# Human bone marrow stromal cell proteins captured by biotinylated sulfated hyaluronan sHA1 versus biotin-only beads

Lysates of human bone marrow stromal cells were incubated with NeutrAvidin beads carrying biotinylated sHA1, a chemically sulfated derivative of hyaluronan. Beads loaded with biotin alone served as the background control. Hyaluronan is naturally unsulfated; sulfated versions promote bone formation and are taken up by cells, so this pull-down looks for proteins, including intracellular ones, that bind them.

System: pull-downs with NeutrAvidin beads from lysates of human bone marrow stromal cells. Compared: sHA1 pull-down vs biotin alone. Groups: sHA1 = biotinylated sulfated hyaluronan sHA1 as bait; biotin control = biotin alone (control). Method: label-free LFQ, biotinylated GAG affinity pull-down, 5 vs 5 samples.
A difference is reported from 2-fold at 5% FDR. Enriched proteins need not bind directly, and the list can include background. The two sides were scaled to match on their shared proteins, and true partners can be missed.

Of 1416 proteins compared, 71 were enriched.

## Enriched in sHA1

| gene | protein | fold | replicates agreeing |
| --- | --- | --- | --- |
| UBAP2L | Ubiquitin-associated protein 2-like | 20-fold | 5/5 |
| DECR1 | 2,4-dienoyl-CoA reductase [(3E)-enoyl-CoA-producing], mitochondrial | 8-fold | 5/5 |
| RALA | Ras-related protein Ral-A | 3.4-fold | 5/5 |
| COL1A1 | Collagen alpha-1(I) chain | 3-fold | 5/5 |
| COL1A2 | Collagen alpha-2(I) chain | 2.7-fold | 5/5 |
| NDUFA8 | NADH dehydrogenase [ubiquinone] 1 alpha subcomplex subunit 8 | 2.5-fold | 3/3 |
| FUS | RNA-binding protein FUS | 2.5-fold | 4/4 |
| VAPA | Vesicle-associated membrane protein-associated protein A | 2.4-fold | 5/5 |
| LGALS1 | Galectin-1 | 2.4-fold | 4/4 |
| CHMP4B | Charged multivesicular body protein 4b | 2.4-fold | 2/2 |
| ELOB | Elongin-B | 2.2-fold | 4/4 |
| ALDH1L1 | Cytosolic 10-formyltetrahydrofolate dehydrogenase | 2.2-fold | 2/2 |
| SYNCRIP | Heterogeneous nuclear ribonucleoprotein Q | 2.2-fold | 5/5 |
| GSR | Glutathione reductase, mitochondrial | 2.1-fold | 5/5 |
| GTF2I | General transcription factor II-I | 2.1-fold | 3/3 |

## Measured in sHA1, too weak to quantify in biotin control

| gene | name | replicates detected |
| --- | --- | --- |
| RANGAP1 | Ran GTPase-activating protein 1 | 5/5 |
| YTHDF3/YTHDF2 | YTH domain-containing family protein 3 | 5/5 |
| BCAP31 | B-cell receptor-associated protein 31 | 4/5 |
| GOLGB1 | Golgin subfamily B member 1 | 5/5 |
| ATP5MC1/ATP5MC2/ATP5MC3 | ATP synthase F(0) complex subunit C1, mitochondrial | 4/5 |
| CERS2 | Ceramide synthase 2 | 5/5 |
| RPS29 | Small ribosomal subunit protein uS14 | 4/5 |
| ERC1 | ELKS/Rab6-interacting/CAST family member 1 | 5/5 |
| EWSR1 | RNA-binding protein EWS | 5/5 |
| CISD2 | CDGSH iron-sulfur domain-containing protein 2 | 5/5 |
| AFG3L2 | Mitochondrial inner membrane m-AAA protease component AFG3L2 | 4/5 |
| VAPB | Vesicle-associated membrane protein-associated protein B/C | 5/5 |
| EXOC4 | Exocyst complex component 4 | 4/5 |
| SDF2 | Stromal cell-derived factor 2 | 4/5 |
| TAF15 | TATA-binding protein-associated factor 2N | 4/5 |
| FECH | Ferrochelatase, mitochondrial | 5/5 |
| CCDC6 | Coiled-coil domain-containing protein 6 | 5/5 |
| PGRMC2 | Membrane-associated progesterone receptor component 2 | 4/5 |
| CTBP1/CTBP2 | C-terminal-binding protein 1 | 5/5 |
| TPM2 | Beta tropomyosin isoform | 4/5 |
| VASN | Vasorin | 5/5 |
| DNAJB1 | DnaJ homolog subfamily B member 1 | 5/5 |
| PPA2 | Inorganic pyrophosphatase 2, mitochondrial | 5/5 |
| LNPK | Endoplasmic reticulum junction formation protein lunapark | 4/5 |
| LEMD2 | LEM domain-containing protein 2 | 5/5 |
| SEL1L | Protein sel-1 homolog 1 | 5/5 |
| API5 | Apoptosis inhibitor 5 | 5/5 |
| PABPC4 | Polyadenylate-binding protein 4 | 4/5 |
| TMCO1 | Calcium load-activated calcium channel | 4/5 |
| EXOC3 | Exocyst complex component 3 | 5/5 |
| SRSF2 | Serine/arginine-rich splicing factor 2 | 4/5 |
| TRIM28 | Transcription intermediary factor 1-beta | 5/5 |
| CD248 | Endosialin | 4/5 |
| PPP1CC | Serine/threonine-protein phosphatase PP1-gamma catalytic subunit | 4/5 |
| ATP1B1 | Sodium/potassium-transporting ATPase subunit beta-1 | 5/5 |
| EXOC6B | Exocyst complex component 6B | 5/5 |
| AGPS | Alkyldihydroxyacetonephosphate synthase, peroxisomal | 4/5 |
| TCAF1 | TRPM8 channel-associated factor 1 | 5/5 |
| GNAI3 | Guanine nucleotide-binding protein G(i) subunit alpha-3 | 4/5 |
| NMT2 | Glycylpeptide N-tetradecanoyltransferase 2 | 5/5 |
| SF1 | Splicing factor 1 | 4/5 |
| UBXN6 | UBX domain-containing protein 6 | 5/5 |
| RBBP7/RBBP4 | Histone-binding protein RBBP7 | 4/5 |
| ACOX1 | Peroxisomal acyl-coenzyme A oxidase 1 | 4/5 |
| SERPINB8 | Serpin B8 | 5/5 |
| NDUFA9 | NADH dehydrogenase [ubiquinone] 1 alpha subcomplex subunit 9, mitochondrial | 4/5 |
| ENOPH1 | Enolase-phosphatase E1 | 4/5 |
| DEPTOR | DEP domain-containing mTOR-interacting protein | 4/5 |
| FIS1 | Mitochondrial fission 1 protein | 5/5 |
| MEAK7 | MTOR-associated protein MEAK7 | 4/5 |
| EIF2B3 | Translation initiation factor eIF2B subunit gamma | 5/5 |
| ERAP1 | Endoplasmic reticulum aminopeptidase 1 | 5/5 |
| EIF2AK2 | Interferon-induced, double-stranded RNA-activated protein kinase | 4/5 |
| P3H4 | Endoplasmic reticulum protein SC65 | 4/5 |
| ADA | Adenosine deaminase | 5/5 |
| ARAP1 | Arf-GAP with Rho-GAP domain, ANK repeat and PH domain-containing protein 1 | 5/5 |

Among the captured proteins are the two chains of type I collagen, the main matrix protein of bone-forming stromal cells, and galectin-1, along with RNA-binding proteins such as FUS, EWSR1 and SYNCRIP. Because the bait meets a whole-cell lysate, some enriched proteins may bind indirectly through partners rather than contacting the sugar itself.